Caenorhabditis elegans Piwi-like protein (Y110A7A.18)

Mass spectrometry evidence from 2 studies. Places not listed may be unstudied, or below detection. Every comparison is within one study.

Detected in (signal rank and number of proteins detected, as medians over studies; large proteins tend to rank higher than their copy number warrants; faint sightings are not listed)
  L4 larva | #1600 of 6000 (1 study)
  whole body | #3000 of 5800 (2 studies, 1800 to 4300)

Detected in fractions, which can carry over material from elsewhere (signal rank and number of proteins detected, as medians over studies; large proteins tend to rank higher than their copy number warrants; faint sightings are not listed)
  L4 larva, mitochondria | #1300 of 5900 (1 study)